hisF (Imidazole glycerol phosphate synthase subunit HisF) in Bacteroides thetaiotaomicron

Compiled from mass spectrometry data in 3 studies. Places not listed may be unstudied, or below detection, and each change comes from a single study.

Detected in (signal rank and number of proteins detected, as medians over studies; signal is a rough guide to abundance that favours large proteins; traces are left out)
cultured cells: no. 620 of 2000 (3 studies, 600 to 1000)
cultured cells (Bacteroides thetaiotaomicron with Agathobacter rectalis): no. 1000 of 2000 (1 study)

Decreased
rokA (glucokinase) deletion vs wild type [whole cells of Bacteroides thetaiotaomicron VPI-5482]: 1.6-fold (n=5)
rokA deletion in ppGpp0 background vs ppGpp0 alone [whole cells of Bacteroides thetaiotaomicron VPI-5482]: 1.6-fold (n=6)